== paic-1 (Probable multifunctional protein ADE2) in Caenorhabditis elegans ==

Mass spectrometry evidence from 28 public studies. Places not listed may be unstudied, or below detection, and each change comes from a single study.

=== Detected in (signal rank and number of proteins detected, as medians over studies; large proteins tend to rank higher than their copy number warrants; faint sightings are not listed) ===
* dauer larva; no. 360 of 3100 (1 study)
* whole worm; no. 250 of 1400 (1 study)
* gravid adult; no. 490 of 3400 (1 study)
* larva; no. 560 of 3300 (1 study)
* intestine; no. 610 of 2100 (1 study)
* whole animal; no. 980 of 4700 (4 studies, 580 to 1100)
* L4 larva; no. 1100 of 3800 (2 studies, 970 to 1200)
* whole body; no. 1200 of 5100 (8 studies, middle half 1000 to 1400)
* whole organism; no. 1100 of 4100 (6 studies, 600 to 1900)
* young adult; no. 1400 of 5200 (2 studies, 810 to 1900)
* gonad; no. 1600 of 2500 (1 study)

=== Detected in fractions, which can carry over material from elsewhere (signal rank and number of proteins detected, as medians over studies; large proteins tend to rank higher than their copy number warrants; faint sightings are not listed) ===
* whole-animal lysate, insoluble fraction; no. 340 of 2700 (1 study)
* whole-animal lysate, soluble fraction; no. 810 of 4000 (1 study)
* L4 larva, mitochondria; no. 1000 of 5900 (1 study)
* whole animal, insoluble fraction; no. 970 of 3900 (1 study)

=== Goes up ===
* whole adult C. elegans worms | daf-2(e1370) vs wild type, both at day 15 of adulthood | 4.4-fold (n=4)

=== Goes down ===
* single whole adult Caenorhabditis elegans worms | adult day 10 vs adult day 1 | 1.7-fold (n=10)
* single whole adult Caenorhabditis elegans worms | adult day 10 vs adult day 5 | 2.6-fold (n=10)
* whole daf-2(e1370) mutant Caenorhabditis elegans larvae | L3 larvae (exiting dauer) vs dauer larvae | 2.2-fold (n=3)
* insoluble protein aggregates from Caenorhabditis elegans | day 6 vs day 0, wild type | 3-fold (n=3)
* whole adult C. elegans worms | day 15 vs day 1 of adulthood, wild type | 2.8-fold (n=4)
* whole adult Caenorhabditis elegans worms fed E. coli HT115 | ncl-1 RNAi vs control RNAi at adult day 2 | 1.6-fold (n=5)
* whole adult Caenorhabditis elegans worms fed E. coli HT115 | adult day 12 vs adult day 2, both control RNAi | 2.2-fold (n=5)
* whole 4-day-old adult Caenorhabditis elegans EG1285 unc-47p::GFP GABAergic reporter worms | 200 µg/mL silica nanoparticles vs water mock control | 2.7-fold (n=6)

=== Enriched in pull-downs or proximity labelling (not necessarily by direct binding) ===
* antiserum co-immunoprecipitations from lysate of mixed-stage Caenorhabditis elegans worms | Hsp16.2 pull-down vs pre-immune serum control, at 20 °C | 2.3-fold (n=3)

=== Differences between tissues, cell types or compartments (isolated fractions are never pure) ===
* Caenorhabditis elegans | gonad vs intestine, single-worm tissue | 9.6-fold lower (n=6)
* Caenorhabditis elegans | gonad vs intestine, tissue pooled from five worms | 9.9-fold lower (n=4)